Title: NudC domain containing 3 (NUDCD3) in Sus scrofa

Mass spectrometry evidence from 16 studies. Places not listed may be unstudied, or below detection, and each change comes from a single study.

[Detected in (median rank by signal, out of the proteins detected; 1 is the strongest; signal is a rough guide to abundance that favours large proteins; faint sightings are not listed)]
oocytes  #590 of 1700 (1 study)
lung  #1500 of 4600 (1 study)
duodenum  #1300 of 3500 (1 study)
ileum  #1300 of 3300 (1 study)
liver  #1900 of 5600 (1 study)
distal colon  #1500 of 3200 (1 study)
endometrium  #2000 of 5100 (1 study)
right ventricle  #2200 of 5000 (1 study)
left ventricle  #2200 of 5000 (1 study)
lung  #2500 of 6100 (1 study)
cerebral cortex  #2300 of 4600 (1 study)
anterior pituitary cells  #2800 of 6400 (1 study)
lung lower lobe  #2000 of 3200 (1 study)
left atrium  #2600 of 5200 (1 study)
caudate nucleus  #2600 of 5100 (1 study)
jejunum  #2200 of 3500 (1 study)
right atrium  #2800 of 5200 (1 study)
granulosa cells  #2800 of 4300 (1 study)
longissimus dorsi muscle  #3200 of 5100 (1 study)
pancreatic ductal organoids  #4000 of 8300 (1 study)
pancreas  #3800 of 6500 (2 studies, 3600 to 3900)
pituitary gland  #4200 of 6400 (1 study)